# Small molecules in serum from healthy human adults, negative-mode LC-MS

Serum from IGRA-negative adults recruited at pneumology diagnostic centres in Portugal, who served as healthy controls in a tuberculosis biomarker study, was extracted with methanol. The extracts were run by reversed-phase liquid chromatography with negative-mode electrospray on an Orbitrap mass spectrometer, and compounds were named by spectral library matching.

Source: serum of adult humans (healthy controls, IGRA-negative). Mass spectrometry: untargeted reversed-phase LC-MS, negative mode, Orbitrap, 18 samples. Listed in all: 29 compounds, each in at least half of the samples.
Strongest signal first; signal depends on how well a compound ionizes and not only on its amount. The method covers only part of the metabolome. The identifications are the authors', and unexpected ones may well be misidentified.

  Citric acid
  Indoxyl sulfate
  Tryptophan
  Uridine
  3-Hydroxybutyric acid
  Tyrosine
  Phenylacetylglutamine
  Glycodeoxycholic acid
  Succinic acid
  Indole-3-lactic acid
  Phenylalanine
  Histidine
  4-Hydroxyphenyllactic acid
  3-Methylxanthine
  3-Phenyllactic acid
  4-Acetamidobutanoic acid
  Isovalerylglycine
  1,7-Dimethyluric acid
  Arginine
  Hexanoylglycine
  Aspartyl-Phenylalanine
  Capryloylglycine
  2-Methylhippuric acid
  Pantothenic acid
  1,3,7-Trimethyluric acid
  12,13-DiHOME
  4-Guanidinobutyric acid
  Vanillin
  Isovanillic acid

Citric acid and other organic acids rank high, alongside indoxyl sulfate and phenylacetylglutamine, which are host-modified products of gut bacterial metabolism of tryptophan and phenylalanine. Caffeine breakdown products such as 3-methylxanthine, 1,7-dimethyluric acid and 1,3,7-trimethyluric acid, and vanillin, reflect diet.